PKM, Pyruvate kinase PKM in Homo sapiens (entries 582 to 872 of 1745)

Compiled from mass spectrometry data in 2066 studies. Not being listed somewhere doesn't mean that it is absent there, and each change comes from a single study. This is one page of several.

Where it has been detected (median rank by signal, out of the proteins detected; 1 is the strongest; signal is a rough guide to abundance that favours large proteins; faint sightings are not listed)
  BEAS-2B cells	rank 23 of 2500 (3 studies, 6 to 31)
  lung alveoli	rank 19 of 1700 (1 study)
  intestinal organoids	rank 16 of 1200 (2 studies, 12 to 20)
  AML cells	rank 36 of 6000 (3 studies, 15 to 79)
  OMM2.5 cells	rank 27 of 3400 (1 study)
  HepaRG cells	rank 22 of 2200 (3 studies, 21 to 50)
  HGEK-16 gingival keratinocytes (Homo sapiens with Aggregatibacter aphrophilus with Aggregatibacter actinomycetemcomitans)	rank 27 of 3300 (1 study)
  tumor-associated macrophages	rank 32 of 4700 (2 studies, 2 to 62)
  Huh7 cells (Homo sapiens with MERS coronavirus)	rank 39 of 6900 (1 study)
  meninges	rank 25 of 2800 (2 studies, 13 to 37)
  menstrual blood-derived mesenchymal stem cells	rank 17 of 1300 (1 study)
  sensorimotor cortex	rank 27 of 3200 (1 study)
  AMO-1 cells	rank 30 of 3900 (2 studies, 7 to 53)
  colorectal adenoma	rank 34 of 5200 (2 studies, 27 to 42)
  peripheral blood leukemia cells	rank 36 of 5600 (3 studies, 25 to 44)
  synovial membrane	rank 40 of 7000 (1 study)
  cartilage	rank 12 of 620 (1 study)
  LGG275 astrocytoma cells	rank 35 of 5300 (1 study)
  Huh-7 Lunet cells	rank 25 of 2700 (1 study)
  type 2 skeletal muscle fibers	rank 21 of 1900 (1 study)
  mobilized peripheral blood CD34+ cells	rank 44 of 8300 (1 study)
  SW1463 cells	rank 45 of 8600 (1 study)
  SU-DIPGXIII cells	rank 25 of 2600 (1 study)
  head and neck squamous cell carcinoma tumor	rank 47 of 9200 (1 study)
  middle temporal gyrus	rank 28 of 3200 (1 study)
  iPSC-derived neural stem cells (Homo sapiens with Zika virus)	rank 19 of 1500 (1 study)
  MAST109 cells	rank 46 of 8700 (1 study)
  KCNR cells	rank 46 of 8700 (1 study)
  HK-2 cells	rank 34 of 4600 (2 studies, 17 to 50)
  Merkel cell carcinoma xenograft tumor (Homo sapiens with Mus musculus)	rank 51 of 11000 (1 study)
  92-1 cells	rank 27 of 2900 (1 study)
  melanoma tumor	rank 26 of 2700 (1 study)
  blood platelets	rank 22 of 1900 (3 studies, 13 to 33)
  ABC-1 cells	rank 29 of 3300 (1 study)
  NUGC cells	rank 24 of 2200 (1 study)
  Kasumi-1 cells	rank 34 of 4500 (3 studies, 30 to 530)
  leukemic stem/progenitor cells	rank 45 of 7800 (1 study)
  SK-BR-3 cells	rank 38 of 5600 (3 studies, 13 to 110)
  breast tumor	rank 29 of 3200 (9 studies, middle half 21 to 44)
  cardiac organoids	rank 37 of 5200 (2 studies, 32 to 42)
  Huh7 xenograft tumor (Homo sapiens with Mus musculus)	rank 34 of 4400 (1 study)
  prostate	rank 26 of 2500 (5 studies, 18 to 67)
  CD3+ T cells	rank 29 of 3100 (1 study)
  CuFi-5 cells	rank 32 of 3700 (1 study)
  muscle-tendon tissue	rank 29 of 3000 (1 study)
  WM989-A6-G3 cells	rank 9 of 280 (1 study)
  lymph node	rank 24 of 2000 (1 study)
  MO3.13 cells	rank 23 of 1800 (4 studies, 7 to 41)
  HGEK-16 gingival keratinocytes	rank 30 of 3100 (1 study)
  urothelial tumor cells	rank 33 of 3700 (1 study)
  H1944 cells	rank 28 of 2700 (1 study)
  VCaP cells	rank 43 of 6300 (2 studies, 39 to 47)
  NCM460 cells	rank 20 of 1300 (1 study)
  NCI-H660 cells	rank 53 of 9500 (1 study)
  iPSC-derived endothelial cells	rank 45 of 6700 (1 study)
  urinary bladder	rank 30 of 3100 (2 studies, 4 to 57)
  LUHMES cells	rank 38 of 4700 (2 studies, 12 to 64)
  anus	rank 28 of 2600 (1 study)
  cultured adipocytes	rank 43 of 6000 (1 study)
  platelets	rank 31 of 3100 (7 studies, 16 to 82)
  mature scar	rank 21 of 1400 (1 study)
  HEK293T cells (Homo sapiens with Human immunodeficiency virus 2)	rank 16 of 820 (1 study)
  neutrophils	rank 31 of 3100 (4 studies, 18 to 48)
  skeletal muscle organoids	rank 17 of 920 (1 study)
  OCI-AML3 cells	rank 37 of 4300 (3 studies, 23 to 590)
  cerebellar cortex	rank 19 of 1100 (2 studies, 10 to 28)
  D283 Med cells	rank 55 of 9600 (1 study)
  internal thoracic artery endothelial cells	rank 31 of 3000 (1 study)
  EBC-1 cells	rank 40 of 5000 (2 studies, 36 to 44)
  THP-1 cells (Homo sapiens with Semliki Forest virus)	rank 40 of 4900 (1 study)
  pancreatic islets	rank 39 of 4700 (3 studies, 18 to 89)
  thyroid gland	rank 36 of 4000 (3 studies, 13 to 39)
  adipose-derived stem cells	rank 32 of 3100 (1 study)
  MDA-MB-435 cells	rank 26 of 2000 (1 study)
  BLM cells	rank 51 of 7700 (1 study)
  rectal cancer	rank 37 of 4000 (1 study)
  amnion	rank 27 of 2100 (1 study)
  astrocytes (Homo sapiens with Human immunodeficiency virus 1 with Severe acute respiratory syndrome coronavirus 2)	rank 44 of 5600 (1 study)
  ACH-3P cells	rank 30 of 2600 (1 study)
  peripheral blood AML blasts	rank 44 of 5500 (1 study)
  urothelial tumoroids	rank 37 of 3800 (1 study)
  type 1 skeletal muscle fibers	rank 26 of 1900 (1 study)
  soleus muscle	rank 41 of 4700 (2 studies, 39 to 43)
  olfactory mucosa	rank 35 of 3300 (1 study)
  skull bone marrow	rank 40 of 4300 (1 study)
  kidney organoids	rank 38 of 3800 (2 studies, 35 to 42)
  SNU-475 cells	rank 20 of 1000 (1 study)
  acute myeloid leukemia cells	rank 41 of 4300 (1 study)
  skin dermal-epidermal junction	rank 19 of 920 (1 study)
  endothelial cells	rank 33 of 2700 (2 studies, 28 to 38)
  naive pluripotent stem cells	rank 42 of 4300 (1 study)
  meningioma	rank 21 of 1100 (3 studies, 14 to 23)
  right ventricle myocardium	rank 33 of 2600 (1 study)
  cardiac microtissue	rank 37 of 3300 (1 study)
  skeletal muscle fibers	rank 30 of 2200 (7 studies, 23 to 190)
  craniopharyngioma	rank 39 of 3600 (1 study)
  teratoma	rank 38 of 3400 (1 study)
  VM-Cub-1 cells	rank 32 of 2400 (1 study)
  esophagus	rank 34 of 2800 (6 studies, 27 to 130)
  K562 cells	rank 50 of 5900 (24 studies, middle half 36 to 90)
  temporal cortex	rank 46 of 4800 (2 studies, 40 to 52)
  thymus	rank 37 of 3100 (1 study)
  dermal interstitial fluid	rank 24 of 1300 (1 study)
  skeletal muscle	rank 31 of 2100 (17 studies, middle half 24 to 40)
  left ventricle	rank 48 of 5000 (5 studies, 26 to 140)
  fibroblastic foci	rank 30 of 2000 (2 studies, 18 to 43)
  spleen	rank 39 of 3200 (1 study)
  upper respiratory tract swabs (Homo sapiens with Severe acute respiratory syndrome coronavirus 2)	rank 24 of 1200 (1 study)
  thoracic aorta	rank 57 of 6800 (1 study)
  hCMEC/D3 cells	rank 52 of 5500 (2 studies, 26 to 77)
  endometrium	rank 44 of 4000 (1 study)
  gastric tumor tissue	rank 27 of 1500 (1 study)
  HEL cells	rank 52 of 5500 (1 study)
  bone marrow	rank 44 of 3800 (2 studies, 14 to 74)
  22Rv1 cells	rank 51 of 5100 (9 studies, middle half 29 to 63)
  epithelium overlying fibroblastic foci	rank 36 of 2500 (1 study)
  iPSC-derived neural stem cells (Homo sapiens with Dengue virus)	rank 28 of 1500 (1 study)
  blastocyst	rank 55 of 5800 (1 study)
  lung airway cells	rank 28 of 1500 (1 study)
  WaGa cells (Homo sapiens with Merkel cell polyomavirus)	rank 47 of 4200 (1 study)
  MCF7-TR cells	rank 26 of 1300 (1 study)
  MV4-11 cells	rank 58 of 6300 (6 studies, 14 to 800)
  colon cancer cells	rank 57 of 6100 (1 study)
  CD8+ T cells	rank 36 of 2400 (4 studies, 17 to 61)
  pancreatic tumor stroma	rank 32 of 1900 (1 study)
  CD4+ T cells	rank 38 of 2700 (5 studies, 17 to 160)
  double-positive cells	rank 56 of 5800 (1 study)
  tonsil	rank 44 of 3600 (2 studies, 37 to 52)
  iPSC-derived neural stem cells	rank 29 of 1500 (1 study)
  uterine fluid	rank 37 of 2400 (1 study)
  Huh7 cells (Homo sapiens with Zika virus)	rank 32 of 1800 (1 study)
  embryoid bodies	rank 64 of 7200 (1 study)
  iPSC-derived cardioids	rank 51 of 4600 (1 study)
  HSC-6 cells	rank 43 of 3200 (1 study)
  ventricular zone	rank 39 of 2600 (1 study)
  cancer cell lines	rank 64 of 6900 (2 studies, 4 to 120)
  SEM cells	rank 70 of 8100 (1 study)
  colon mucosa	rank 48 of 3700 (4 studies, 29 to 67)
  HEK293T cells (Homo sapiens with Human immunodeficiency virus 1)	rank 22 of 800 (1 study)
  neuroblastoma cells	rank 31 of 1600 (3 studies, 20 to 35)
  adrenal gland	rank 63 of 6300 (3 studies, 30 to 93)
  glioblastoma stem cells	rank 43 of 2900 (2 studies, 6 to 80)
  heart left ventricle	rank 50 of 4000 (4 studies, 42 to 61)
  T-ALL cells	rank 56 of 4800 (2 studies, 31 to 81)
  skin tumor	rank 48 of 3500 (2 studies, 47 to 49)
  jejunal mucosa	rank 65 of 6400 (1 study)
  KM12 cells	rank 60 of 5500 (2 studies, 4 to 120)
  colon	rank 43 of 2700 (11 studies, middle half 38 to 62)
  LN-18 cells	rank 39 of 2300 (1 study)
  Expi293F cells	rank 48 of 3400 (1 study)
  epidermis	rank 32 of 1400 (6 studies, 12 to 170)
  iPSC-derived dopaminergic neurons	rank 78 of 8800 (1 study)
  cerebellar white matter	rank 25 of 890 (1 study)
  spinal cord	rank 24 of 820 (1 study)
  infrarenal aorta	rank 41 of 2300 (1 study)
  prostate cancer cells	rank 58 of 4500 (4 studies, 11 to 170)
  naive B cells	rank 50 of 3300 (2 studies, 26 to 73)
  MDA-MB-436 cells	rank 35 of 1600 (1 study)
  skull	rank 56 of 4200 (2 studies, 36 to 77)
  Hep3B2.1-7 cells	rank 71 of 6600 (1 study)
  Huh7 cells (Homo sapiens with Poliovirus)	rank 37 of 1800 (1 study)
  tear fluid and conjunctival cells	rank 29 of 1100 (1 study)
  iPSC-derived skeletal muscle cells	rank 30 of 1200 (1 study)
  RH36 cells	rank 58 of 4300 (1 study)
  embryonic stem cells	rank 75 of 7100 (6 studies, 28 to 370)
  kidney tubules	rank 63 of 5000 (1 study)
  786-O cells	rank 21 of 550 (3 studies, 6 to 55)
  leukocytes	rank 27 of 880 (1 study)
  hepatic progenitor cells	rank 53 of 3400 (1 study)
  medulla-derived Silk-Ovarioids	rank 22 of 580 (1 study)
  thrombus	rank 38 of 1800 (2 studies, 35 to 42)
  lung adenocarcinoma cells	rank 69 of 5600 (3 studies, 16 to 2900)
  left atrial appendage	rank 43 of 2200 (1 study)
  thyroid	rank 41 of 1900 (3 studies, 21 to 51)
  adrenal medulla	rank 46 of 2400 (1 study)
  lens	rank 28 of 880 (2 studies)
  carotid atherosclerotic plaque	rank 52 of 3000 (2 studies, 41 to 63)
  gingival crevicular fluid (Homo sapiens with microbial community)	rank 47 of 2500 (1 study)
  testis	rank 59 of 3900 (2 studies, 5 to 110)
  lung	rank 54 of 3200 (10 studies, middle half 36 to 73)
  small airway	rank 49 of 2600 (1 study)
  stem cell-derived islets	rank 66 of 4700 (1 study)
  dermis	rank 46 of 2300 (3 studies, 39 to 66)
  cervix	rank 21 of 460 (1 study)
  aortic valve	rank 61 of 3800 (1 study)
  gastric tumor tissue immune cells	rank 40 of 1600 (1 study)
  HMC3 cells	rank 90 of 8100 (2 studies, 31 to 150)
  SupT1 cells	rank 48 of 2300 (1 study)
  HEK293T cells (Homo sapiens with Severe acute respiratory syndrome coronavirus 2)	rank 73 of 5200 (1 study)
  carotid artery	rank 36 of 1200 (2 studies, 22 to 49)
  subplate	rank 30 of 830 (1 study)
  brain parenchyma	rank 25 of 570 (1 study)
  kidney cortex	rank 59 of 3100 (3 studies, 30 to 260)
  C-33 A cells	rank 39 of 1400 (1 study)
  vertebra bone marrow	rank 78 of 5400 (1 study)
  IMR-90 cells	rank 92 of 7500 (1 study)
  umbilical cord blood	rank 50 of 2200 (1 study)
  tear fluid	rank 49 of 2100 (8 studies, middle half 31 to 74)
  ocular surface	rank 43 of 1600 (1 study)
  neural retina	rank 31 of 810 (1 study)
  cortical neurons	rank 51 of 2200 (1 study)
  esophageal epithelium	rank 55 of 2500 (1 study)
  ileum	rank 66 of 3500 (1 study)
  colon submucosa/wall	rank 61 of 3000 (1 study)
  medial ganglionic eminence	rank 31 of 760 (1 study)
  breast lobules	rank 34 of 900 (1 study)
  striatum	rank 33 of 840 (1 study)
  dorsal subventricular zone	rank 32 of 770 (1 study)
  frontal lobe	rank 63 of 3000 (1 study)
  nasal mucosa	rank 58 of 2400 (2 studies, 43 to 73)
  lateral ganglionic eminence	rank 33 of 770 (1 study)
  jejunal enterocytes	rank 94 of 6200 (1 study)
  tubulointerstitium	rank 43 of 1300 (1 study)
  kidney	rank 63 of 2700 (10 studies, middle half 39 to 120)
  NCI-H23 cells	rank 89 of 5400 (2 studies, 31 to 150)
  PEO1 cells	rank 96 of 6300 (1 study)
  decidua	rank 53 of 1900 (1 study)
  ascending colon	rank 58 of 2300 (1 study)
  mammary xenograft tumor (Homo sapiens with Mus musculus)	rank 110 of 8100 (1 study)
  CA1 region of hippocampus	rank 90 of 5300 (1 study)
  inner limiting membrane	rank 32 of 670 (1 study)
  seminal vesicle	rank 53 of 1800 (1 study)
  left ventricle myocardium	rank 64 of 2700 (3 studies, 30 to 320)
  small intestine epithelium	rank 37 of 890 (1 study)
  coronary artery	rank 37 of 880 (1 study)
  pancreas	rank 74 of 3600 (6 studies, 41 to 150)
  alveoli	rank 47 of 1400 (1 study)
  NUGC-4 cells	rank 61 of 2300 (1 study)
  exocrine pancreas	rank 96 of 5800 (2 studies, 80 to 110)
  Huh7 cells (Homo sapiens with Dengue virus)	rank 55 of 1800 (1 study)
  cortex-derived Silk-Ovarioids	rank 31 of 580 (1 study)
  perirhinal cortex	rank 91 of 4900 (1 study)
  right atrial appendage	rank 82 of 3900 (1 study)
  white blood cells	rank 60 of 2100 (2 studies, 51 to 69)
  cerebral arteries	rank 27 of 430 (1 study)
  diffuse intrinsic pontine glioma cells	rank 67 of 2600 (1 study)
  skin	rank 57 of 1800 (16 studies, middle half 40 to 76)
  brain capillary	rank 27 of 390 (1 study)
  mitral valve	rank 76 of 3000 (1 study)
  sonicate fluid	rank 60 of 1900 (2 studies, 38 to 83)
  vagina (microbial community with Homo sapiens)	rank 32 of 520 (1 study)
  bone marrow-derived mesenchymal stromal cells	rank 36 of 650 (1 study)
  interventricular septum	rank 110 of 5400 (1 study)
  outer annulus fibrosus	rank 56 of 1500 (1 study)
  ileal surface epithelium	rank 47 of 1100 (1 study)
  stratum corneum	rank 63 of 1800 (2 studies, 53 to 73)
  neurons	rank 110 of 5800 (1 study)
  heart	rank 73 of 2400 (6 studies, 43 to 230)
  kidney stone	rank 30 of 400 (1 study)
  gastric tumor stroma	rank 60 of 1500 (1 study)
  intervertebral disc	rank 44 of 750 (2 studies, 14 to 73)
  dental pulp	rank 47 of 870 (1 study)
  pheochromocytoma cells	rank 97 of 3600 (1 study)
  occipital artery	rank 110 of 4200 (1 study)
  lymph node perfusate	rank 63 of 1500 (1 study)
  gingival epithelial cells	rank 56 of 1100 (1 study)
  arterial media	rank 43 of 670 (1 study)
  articular cartilage	rank 42 of 630 (3 studies, 19 to 190)
  breast	rank 86 of 2600 (5 studies, 18 to 100)
  temporal artery	rank 110 of 4200 (1 study)
  trigeminal ganglion	rank 81 of 2300 (1 study)
  distal colon	rank 68 of 1600 (1 study)
  femoral artery	rank 100 of 3600 (1 study)
  glomerulus	rank 70 of 1600 (6 studies, 40 to 120)
  bile duct	rank 92 of 2800 (2 studies, 77 to 110)
  myocardium	rank 93 of 2800 (1 study)
  SCC-25 cells	rank 100 of 3300 (1 study)
  mammary gland	rank 54 of 950 (1 study)
  vertebral bone marrow	rank 49 of 760 (1 study)
  OV231 cells	rank 150 of 7200 (1 study)
  H460 cells	rank 120 of 4800 (2 studies, 47 to 200)
  nasal secretions	rank 67 of 1400 (1 study)
  N/TERT-1 keratinocytes	rank 150 of 6900 (1 study)
  glomeruli	rank 53 of 790 (5 studies, 26 to 100)
  nasopharyngeal swab (Homo sapiens with Severe acute respiratory syndrome coronavirus 2)	rank 19 of 100 (1 study)
  inner annulus fibrosus	rank 59 of 970 (1 study)
  saliva (microbial community with Homo sapiens)	rank 68 of 1200 (2 studies, 50 to 85)
  articular cartilage middle zone	rank 20 of 110 (1 study)
  proximal colon	rank 76 of 1600 (1 study)
  HBLAK cells	rank 96 of 2400 (1 study)
  BeWo b30 cells	rank 120 of 4000 (1 study)
  bronchoalveolar lavage fluid	rank 85 of 1800 (5 studies, 53 to 160)
  cerebral thrombus	rank 46 of 530 (1 study)
  umbilical artery	rank 45 of 500 (1 study)
  intracellular in epithelial cells (Pseudomonas aeruginosa with Homo sapiens)	rank 130 of 4200 (1 study)
  gingival crevicular fluid	rank 62 of 880 (1 study)
  mural thrombus	rank 87 of 1700 (1 study)
  articular cartilage deep zone	rank 21 of 99 (1 study)
  ovary	rank 130 of 3600 (2 studies, 110 to 140)
  peripheral nerve	rank 46 of 450 (1 study)
  terminal ileum	rank 85 of 1500 (1 study)